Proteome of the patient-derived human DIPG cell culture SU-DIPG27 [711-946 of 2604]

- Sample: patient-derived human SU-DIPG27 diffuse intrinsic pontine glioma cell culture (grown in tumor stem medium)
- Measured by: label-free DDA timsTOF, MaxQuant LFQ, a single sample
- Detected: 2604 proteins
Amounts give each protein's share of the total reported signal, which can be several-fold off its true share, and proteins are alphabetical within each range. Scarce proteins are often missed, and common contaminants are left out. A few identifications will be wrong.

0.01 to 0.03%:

| gene | name |
| --- | --- |
| AAAS | Aladin |
| ABHD10 | Palmitoyl-protein thioesterase ABHD10, mitochondrial |
| ABHD12 | Lysophosphatidylserine lipase ABHD12 |
| ACADVL | Very long-chain specific acyl-CoA dehydrogenase, mitochondrial |
| ACAT2 | Acetyl-CoA acetyltransferase, cytosolic |
| ACP1 | Low molecular weight phosphotyrosine protein phosphatase |
| ACTR2 | Actin-related protein 2 |
| AIMP2 | Aminoacyl tRNA synthase complex-interacting multifunctional protein 2 |
| AK1 | Adenylate kinase isoenzyme 1 |
| AK4 | Adenylate kinase 4, mitochondrial |
| AKR7A2 | Aflatoxin B1 aldehyde reductase member 2 |
| ALDH18A1 | Delta-1-pyrroline-5-carboxylate synthase |
| ALDH5A1 | Succinate-semialdehyde dehydrogenase, mitochondrial |
| ALDH9A1 | 4-trimethylaminobutyraldehyde dehydrogenase |
| AOC3/AOC2 | Amine oxidase [copper-containing] 3 |
| API5 | Apoptosis inhibitor 5 |
| ARID1A | AT-rich interactive domain-containing protein 1A |
| ARPC1A | Actin-related protein 2/3 complex subunit 1A |
| ARPP19 | cAMP-regulated phosphoprotein 19 |
| ATAD2 | ATPase family AAA domain-containing protein 2 |
| ATP5F1D | ATP synthase F(1) complex subunit delta, mitochondrial |
| ATP5F1EP2/ATP5F1E | ATP synthase subunit epsilon-like protein, mitochondrial |
| ATP5MJ | ATP synthase F(0) complex subunit j, mitochondrial |
| ATP6V1A | V-type proton ATPase catalytic subunit A |
| BOP1 | Ribosome biogenesis protein BOP1 |
| BPNT1 | 3'(2'),5'-bisphosphate nucleotidase 1 |
| BRD8 | Bromodomain-containing protein 8 |
| BSG | Basigin |
| BTF3 | Transcription factor BTF3 |
| CAD | Multifunctional protein CAD |
| CAP1 | Adenylyl cyclase-associated protein 1 |
| CAPZB | F-actin-capping protein subunit beta |
| CAT | Catalase |
| CBX5 | Chromobox protein homolog 5 |
| CCT7 | T-complex protein 1 subunit eta |
| CD63 | CD63 antigen |
| CDC5L | Cell division cycle 5-like protein |
| CELF1 | CUGBP Elav-like family member 1 |
| CHERP | Calcium homeostasis endoplasmic reticulum protein |
| CHTOP | Chromatin target of PRMT1 protein |
| CISD1 | CDGSH iron-sulfur domain-containing protein 1 |
| CISD2 | CDGSH iron-sulfur domain-containing protein 2 |
| CKMT1A | Creatine kinase U-type, mitochondrial |
| CMAS | N-acylneuraminate cytidylyltransferase |
| CNDP2 | Cytosolic non-specific dipeptidase |
| CNN3 | Calponin-3 |
| COL6A1 | Collagen alpha-1(VI) chain |
| COMT | Catechol O-methyltransferase |
| COPA | Coatomer subunit alpha |
| COPG1 | Coatomer subunit gamma-1 |
| COPS2 | COP9 signalosome complex subunit 2 |
| COPS4 | COP9 signalosome complex subunit 4 |
| COX6C | Cytochrome c oxidase subunit 6C |
| CPSF6 | Cleavage and polyadenylation specificity factor subunit 6 |
| CSK | Tyrosine-protein kinase CSK |
| CTBP1 | C-terminal-binding protein 1 |
| CTNNBL1 | Beta-catenin-like protein 1 |
| CTSC | Dipeptidyl peptidase 1 |
| DARS1 | Aspartate--tRNA ligase, cytoplasmic |
| DBN1 | Drebrin |
| DCXR | L-xylulose reductase |
| DDX23 | Probable ATP-dependent RNA helicase DDX23 |
| DDX42 | ATP-dependent RNA helicase DDX42 |
| DNM1L | Dynamin-1-like protein |
| DNMT1 | DNA (cytosine-5)-methyltransferase 1 |
| DPM1 | Dolichol-phosphate mannosyltransferase subunit 1 |
| DPYSL5 | Dihydropyrimidinase-related protein 5 |
| DSTN | Destrin |
| EIF3D | Eukaryotic translation initiation factor 3 subunit D |
| EIF3F | Eukaryotic translation initiation factor 3 subunit F |
| EIF3M | Eukaryotic translation initiation factor 3 subunit M |
| EIF4B | Eukaryotic translation initiation factor 4B |
| ENSA | Alpha-endosulfine |
| ERGIC1 | Endoplasmic reticulum-Golgi intermediate compartment protein 1 |
| FAM98B | Protein FAM98B |
| FIS1 | Mitochondrial fission 1 protein |
| FKBP3 | Peptidyl-prolyl cis-trans isomerase FKBP3 |
| FLNA | Filamin-A |
| G3BP2 | Ras GTPase-activating protein-binding protein 2 |
| GLRX3 | Glutaredoxin-3 |
| GNAO1 | Guanine nucleotide-binding protein G(o) subunit alpha |
| GNL3 | Guanine nucleotide-binding protein-like 3 |
| GPAA1 | GPI-anchor transamidase component GPAA1 |
| GPS1 | COP9 signalosome complex subunit 1 |
| GSTM2 | Glutathione S-transferase Mu 2 |
| GSTO1 | Glutathione S-transferase omega-1 |
| GTPBP4 | GTP-binding protein 4 |
| H1-0 | Histone H1.0 |
| HACD3 | Very-long-chain (3R)-3-hydroxyacyl-CoA dehydratase 3 |
| HLA-A | HLA class I histocompatibility antigen, A alpha chain |
| HMGB3 | High mobility group protein B3 |
| HNRNPUL1 | Heterogeneous nuclear ribonucleoprotein U-like protein 1 |
| HPRT1 | Hypoxanthine-guanine phosphoribosyltransferase |
| HTRA1 | Serine protease HTRA1 |
| IAH1 | Isoamyl acetate-hydrolyzing esterase 1 homolog |
| IARS1 | Isoleucine--tRNA ligase, cytoplasmic |
| IK | Protein Red |
| KHDRBS3 | KH domain-containing, RNA-binding, signal transduction-associated protein 3 |
| KPNA2 | Importin subunit alpha-1 |
| LIG3 | DNA ligase 3 |
| LRRC47 | Leucine-rich repeat-containing protein 47 |
| LSM2 | U6 snRNA-associated Sm-like protein LSm2 |
| LSM6 | U6 snRNA-associated Sm-like protein LSm6 |
| LTA4H | Leukotriene A-4 hydrolase |
| MACF1 | Microtubule-actin cross-linking factor 1, isoforms 1/2/3/4/5 |
| MAT2A | S-adenosylmethionine synthase isoform type-2 |
| MCTS1 | Malignant T-cell-amplified sequence 1 |
| MDC1 | Mediator of DNA damage checkpoint protein 1 |
| MEPCE | 7SK snRNA methylphosphate capping enzyme |
| MRPL53 | Large ribosomal subunit protein mL53 |
| MRPS30 | Large ribosomal subunit protein mL65 |
| MRPS9 | Small ribosomal subunit protein uS9m |
| MSH6 | DNA mismatch repair protein Msh6 |
| MYBBP1A | Myb-binding protein 1A |
| MYL12A/MYL12B/MYL9 | Myosin regulatory light chain 12A |
| NANS | N-acetylneuraminate-9-phosphate synthase |
| NAT10 | RNA cytidine acetyltransferase |
| NAXE | NAD(P)H-hydrate epimerase |
| NDUFA10 | NADH dehydrogenase [ubiquinone] 1 alpha subcomplex subunit 10, mitochondrial |
| NDUFAF2 | NADH dehydrogenase [ubiquinone] 1 alpha subcomplex assembly factor 2 |
| NDUFS2 | NADH dehydrogenase [ubiquinone] iron-sulfur protein 2, mitochondrial |
| NELFB | Negative elongation factor B |
| NOL7 | U3 small nucleolar RNA-associated protein NOL7 |
| NOP2 | 28S rRNA (cytosine(4447)-C(5))-methyltransferase |
| NSF | Vesicle-fusing ATPase |
| NUP50 | Nuclear pore complex protein Nup50 |
| OCIAD1 | OCIA domain-containing protein 1 |
| PABPN1 | Polyadenylate-binding protein 2 |
| PAK2 | Serine/threonine-protein kinase PAK 2 |
| PANK4 | 4'-phosphopantetheine phosphatase |
| PCMT1 | Protein-L-isoaspartate(D-aspartate) O-methyltransferase |
| PFDN2 | Prefoldin subunit 2 |
| PFKM | ATP-dependent 6-phosphofructokinase, muscle type |
| PFN2 | Profilin-2 |
| PGAM5 | Serine/threonine-protein phosphatase PGAM5, mitochondrial |
| PHPT1 | 14 kDa phosphohistidine phosphatase |
| PPP2CA | Serine/threonine-protein phosphatase 2A catalytic subunit alpha isoform |
| PPP2R2A | Serine/threonine-protein phosphatase 2A 55 kDa regulatory subunit B alpha isoform |
| PQBP1 | Polyglutamine-binding protein 1 |
| PRAF2 | PRA1 family protein 2 |
| PRCP | Lysosomal Pro-X carboxypeptidase |
| PRDX3 | Thioredoxin-dependent peroxide reductase, mitochondrial |
| PRKAR1A | cAMP-dependent protein kinase type I-alpha regulatory subunit |
| PRKAR2A | cAMP-dependent protein kinase type II-alpha regulatory subunit |
| PRMT1 | Protein arginine N-methyltransferase 1 |
| PRMT5 | Protein arginine N-methyltransferase 5 |
| PRPF31 | U4/U6 small nuclear ribonucleoprotein Prp31 |
| PRPF4 | U4/U6 small nuclear ribonucleoprotein Prp4 |
| PRPF6 | Pre-mRNA-processing factor 6 |
| PRPS1 | Ribose-phosphate pyrophosphokinase 1 |
| PRPSAP2 | Phosphoribosyl pyrophosphate synthase-associated protein 2 |
| PSMA1 | Proteasome subunit alpha type-1 |
| PSMA2 | Proteasome subunit alpha type-2 |
| PSMA6 | Proteasome subunit alpha type-6 |
| PSMB4 | Proteasome subunit beta type-4 |
| PSMD11 | 26S proteasome non-ATPase regulatory subunit 11 |
| PSMD12 | 26S proteasome non-ATPase regulatory subunit 12 |
| PSMD2 | 26S proteasome non-ATPase regulatory subunit 2 |
| PSME1 | Proteasome activator complex subunit 1 |
| PSME2 | Proteasome activator complex subunit 2 |
| PSME3 | Proteasome activator complex subunit 3 |
| PTGES3 | Prostaglandin E synthase 3 |
| PTPA | Serine/threonine-protein phosphatase 2A activator |
| PTPN11 | Tyrosine-protein phosphatase non-receptor type 11 |
| RAD21 | Double-strand-break repair protein rad21 homolog |
| RALB | Ras-related protein Ral-B |
| RANGAP1 | Ran GTPase-activating protein 1 |
| RARS1 | Arginine--tRNA ligase, cytoplasmic |
| RAVER1 | Ribonucleoprotein PTB-binding 1 |
| RBBP7 | Histone-binding protein RBBP7 |
| RBFOX2 | RNA binding protein fox-1 homolog 2 |
| RBM12 | RNA-binding protein 12 |
| RBM25 | RNA-binding protein 25 |
| RPRD1B | Regulation of nuclear pre-mRNA domain-containing protein 1B |
| RPS12 | Small ribosomal subunit protein eS12 |
| RPS21 | Small ribosomal subunit protein eS21 |
| RUFY3 | Protein RUFY3 |
| RUVBL2 | RuvB-like 2 |
| SACM1L | Phosphatidylinositol-3-phosphatase SAC1 |
| SAE1 | SUMO-activating enzyme subunit 1 |
| SCARB2 | Lysosome membrane protein 2 |
| SCCPDH | Saccharopine dehydrogenase-like oxidoreductase |
| SCO1 | Protein SCO1 homolog, mitochondrial |
| SCP2 | Sterol carrier protein 2 |
| SDHA | Succinate dehydrogenase [ubiquinone] flavoprotein subunit, mitochondrial |
| SEC11A | Signal peptidase complex catalytic subunit SEC11A |
| SEC23A | Protein transport protein Sec23A |
| SEC61G | Protein transport protein Sec61 subunit gamma |
| SEPTIN7 | Septin-7 |
| SEPTIN9 | Septin-9 |
| SERBP1 | SERPINE1 mRNA-binding protein 1 |
| SF3A2 | Splicing factor 3A subunit 2 |
| SLIRP | SRA stem-loop-interacting RNA-binding protein, mitochondrial |
| SMS | Spermine synthase |
| SND1 | Staphylococcal nuclease domain-containing protein 1 |
| SNRPB2 | U2 small nuclear ribonucleoprotein B'' |
| SNRPD2 | Small nuclear ribonucleoprotein Sm D2 |
| SNX12 | Sorting nexin-12 |
| SRRM1 | Serine/arginine repetitive matrix protein 1 |
| SSBP1 | Single-stranded DNA-binding protein, mitochondrial |
| SSR4 | Translocon-associated protein subunit delta |
| STT3B | Dolichyl-diphosphooligosaccharide--protein glycosyltransferase subunit STT3B |
| SUN2 | SUN domain-containing protein 2 |
| SURF4 | Surfeit locus protein 4 |
| TARS1 | Threonine--tRNA ligase 1, cytoplasmic |
| TBCB | Tubulin-folding cofactor B |
| TCEAL4/TCEAL2 | Transcription elongation factor A protein-like 4 |
| TEX10 | Testis-expressed protein 10 |
| TIAL1 | Nucleolysin TIAR |
| TIMM13 | Mitochondrial import inner membrane translocase subunit Tim13 |
| TLN1 | Talin-1 |
| TMEM43 | Transmembrane protein 43 |
| TMSB10 | Thymosin beta-10 |
| TMX1 | Thioredoxin-related transmembrane protein 1 |
| TMX4 | Thioredoxin-related transmembrane protein 4 |
| TNPO1 | Transportin-1 |
| TRMT112 | Multifunctional methyltransferase subunit TRM112-like protein |
| TTLL12 | Tubulin--tyrosine ligase-like protein 12 |
| TUBB4A | Tubulin beta-4A chain |
| UBAP2L | Ubiquitin-associated protein 2-like |
| UBE2I | SUMO-conjugating enzyme UBC9 |
| UBE2L3 | Ubiquitin-conjugating enzyme E2 L3 |
| UBQLN2 | Ubiquilin-2 |
| UFD1 | Ubiquitin recognition factor in ER-associated degradation protein 1 |
| UGGT1 | UDP-glucose:glycoprotein glucosyltransferase 1 |
| UGP2 | UTP--glucose-1-phosphate uridylyltransferase |
| UQCR10 | Cytochrome b-c1 complex subunit 9 |
| UQCRB | Cytochrome b-c1 complex subunit 7 |
| UQCRFS1 | Cytochrome b-c1 complex subunit Rieske, mitochondrial |
| VBP1 | Prefoldin subunit 3 |
| WASHC4 | WASH complex subunit 4 |
| WDR1 | WD repeat-containing protein 1 |
| WDR36 | WD repeat-containing protein 36 |
| XRN2 | 5'-3' exoribonuclease 2 |
| YWHAB | 14-3-3 protein beta/alpha |
| ZNF22 | Zinc finger protein 22 |